## Zymomonas mobilis Argininosuccinate synthase (argG) [Q5NNQ0]

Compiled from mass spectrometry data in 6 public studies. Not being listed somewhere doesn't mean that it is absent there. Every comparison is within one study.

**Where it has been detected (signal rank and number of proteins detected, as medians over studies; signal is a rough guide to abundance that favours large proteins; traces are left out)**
- cultured cells  #63 of 1500 (6 studies, 57 to 90)

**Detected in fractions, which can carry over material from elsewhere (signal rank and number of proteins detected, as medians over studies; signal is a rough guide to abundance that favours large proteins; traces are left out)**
- cultured cells, culture medium  #140 of 1200 (1 study)

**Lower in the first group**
- cellobiose-adapted growth vs glucose growth, in extracellular fraction (culture supernatant) of Zymomonas mobilis ZM4 expressing Caulobacter crescentus glycosyl hydrolase GH3: 1.9-fold (n=3)
- sucrose-adapted growth vs glucose growth, in extracellular fraction (culture supernatant) of Zymomonas mobilis ZM4 expressing Caulobacter crescentus glycosyl hydrolase GH3: 1.9-fold (n=3)
- aerobic vs anaerobic growth, rich medium, stationary phase, in Zymomonas mobilis ZM4 cells grown in rich medium with glucose: 1.6-fold (n=3)